# Effect of colchicine on TurboID-TTC5 proximity labelling in human HEK293 cells

TTC5 binds nascent tubulin on the ribosome and starts the degradation of tubulin mRNAs when free tubulin builds up. Colchicine depolymerizes microtubules and so raises free tubulin, which triggers this autoregulation. TurboID-TTC5 cells were pretreated with colchicine or DMSO before biotin labelling, and biotinylated proteins were captured on streptavidin.

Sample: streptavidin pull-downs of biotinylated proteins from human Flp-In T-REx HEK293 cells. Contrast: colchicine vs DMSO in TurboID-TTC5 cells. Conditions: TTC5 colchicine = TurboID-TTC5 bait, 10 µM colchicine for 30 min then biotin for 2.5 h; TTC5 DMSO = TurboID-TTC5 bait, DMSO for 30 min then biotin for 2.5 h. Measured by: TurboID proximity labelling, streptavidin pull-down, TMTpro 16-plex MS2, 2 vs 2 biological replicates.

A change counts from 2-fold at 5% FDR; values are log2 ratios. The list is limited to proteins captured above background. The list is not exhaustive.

Of 1571 proteins compared, none was higher and 1 lower in “TTC5 colchicine” than in “TTC5 DMSO”.

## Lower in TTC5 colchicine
- TUBA1A/TUBA3D/TUBA3C/…, Tubulin alpha-1A chain	-1.4, 2/2 agree

Alpha-tubulin shifts, and it is labelled less after colchicine. This would fit fewer tubulin-synthesizing ribosomes being available to TTC5 once autoregulation lowers tubulin mRNA.